Polar metabolites in mouse lung tissue

Lungs were collected from untreated young adult mice of a mixed C57BL/6J;129/SvJ background, snap frozen, and profiled for polar metabolites by hydrophilic interaction LC-MS. They served as normal reference tissue in a study of how metastatic kidney cancer cells regain the ability to make arginine.

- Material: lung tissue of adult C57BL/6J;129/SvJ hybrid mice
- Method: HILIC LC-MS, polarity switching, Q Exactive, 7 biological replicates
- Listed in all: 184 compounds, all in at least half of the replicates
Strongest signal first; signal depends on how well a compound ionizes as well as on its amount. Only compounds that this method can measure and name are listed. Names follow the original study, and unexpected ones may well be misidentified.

- Carnitine
- Glycerophosphocholine
- Betaine
- CAR 2:0
- Creatine
- Phosphocholine
- Choline
- Taurine
- Glutamine
- Proline
- Glutathione
- Nicotinamide
- Glutamic acid
- Malic acid
- Citric acid
- Deoxycarnitine
- Lactic acid
- AMP
- Valine
- CAR 4:0
- Phenylalanine
- Aspartic acid
- Methionine
- Histidine
- Hypoxanthine
- Citrulline
- CAR 4:0;OH
- Creatinine
- Leucine
- Threonine
- Arginine
- N6,N6,N6-Trimethyllysine
- Alanine
- Tyrosine
- CAR 3:0
- Glycerophosphoglycerol
- Glycerophosphoethanolamine
- Tryptophan
- Isoleucine
- Adenosine
- Gluconic acid
- Phosphoethanolamine
- Pyroglutamic acid
- CAR 16:0
- Glycine
- Adenine
- CAR 5:0;OH
- N-Acetylaspartic acid
- N2-Acetylornithine
- Lysine
- Cytidine
- Glucose
- Uric acid
- Inosine
- 5'-Methylthioadenosine
- Glutathione disulfide
- Fumaric acid
- Pipecolic acid
- CAR 18:1
- Xanthine
- CAR 5:0
- UMP
- Dimethylarginine
- ADP-ribose
- Aconitic acid
- Pantothenic acid
- UDP-N-acetylglucosamine
- beta-Alanine
- Succinic acid
- CAR 14:0
- GMP
- Aminoadipic acid
- S-Adenosylmethionine
- UDP-glucose
- N-Acetylserine
- Glycerol 3-phosphate
- 4-Hydroxyproline
- NAD+
- 4-Guanidinobutanoic acid
- CAR 16:1
- Serine
- S-Adenosylhomocysteine
- CAR 3:0;DC
- CAR 18:0
- CAR 14:1
- Asparagine
- ADP
- IMP
- Uracil
- Hippuric acid
- Orotidine
- Pentose phosphate
- Sarcosine
- CMP
- Uridine
- N-Acetylneuraminic acid
- Phenol sulfate
- Ornithine
- Indoxyl sulfate
- Ureidopropionic acid
- Glucose 6-phosphate
- 2-Oxoglutaric acid
- Guanosine
- CAR 18:1;OH
- Hypotaurine
- Cysteinylglycine
- CAR 16:0;OH
- 2-Phosphoglyceric acid or 3-Phosphoglyceric acid
- Anserine
- N6-Acetyllysine
- Nicotinamide riboside
- NADP+
- CAR 14:1;OH
- Dihydroxyacetone phosphate or Glyceraldehyde 3-phosphate
- CDP-ethanolamine
- FAD
- Sedoheptulose 7-phosphate
- Methionine sulfoxide
- Fructose 6-phosphate
- N-Acetylarginine
- CDP-choline
- 4-Hydroxyphenyllactic acid
- N-Acetylmethionine
- Ophthalmic acid
- N-Formylkynurenine
- Pseudouridine
- Orotic acid
- CAR 16:1;OH
- Carnosine
- Guanine
- Kynurenine
- gamma-Glutamylglutamine
- CMP-N-acetylneuraminic acid
- Homocitrulline
- gamma-Glutamylvaline
- Glucuronic acid
- Adenylosuccinic acid
- N-Acetylasparagine
- 4-Hydroxyphenylpyruvic acid
- CoA
- CAR 14:2
- Cyclic ADP-ribose
- Phosphoenolpyruvic acid
- UDP
- Thiamine
- Glycerophosphoinositol
- XMP
- gamma-Glutamylproline
- gamma-Glutamylcysteine
- gamma-Glutamylglycine
- 3-Hydroxytrimethyllysine
- cAMP
- N-Acetylhexosamine
- N-Acetylhexosamine phosphate
- GDP-glucose
- gamma-Glutamylglutamic acid
- gamma-Glutamylphenylalanine
- Hexanoylglycine
- N-Acetylphenylalanine
- epsilon-(gamma-Glutamyl)lysine
- Indole-3-pyruvic acid
- Argininosuccinic acid
- CAR 16:2;OH
- Indole-3-lactic acid
- GDP-fucose
- Hexosamine phosphate
- Glycylglycine
- NMN
- ATP
- Homoarginine
- NADPH
- GDP
- Dihydroorotic acid
- Homocysteine
- S-(2-Succinyl)cysteine
- N-Carbamoylaspartic acid
- N-Acetylaspartylglutamic acid
- Hexanoylglutamine
- AICAR
- S-Succinylglutathione
- Kynurenic acid
- beta-Citrylglutamic acid
- dTMP
- Xanthosine

Carnitine, glycerophosphocholine, betaine and acetylcarnitine dominate, with choline-containing phospholipid precursors such as phosphocholine and choline also high, in keeping with the lung's active phospholipid and surfactant synthesis. The lung is highly vascular, so blood contributes to these measurements.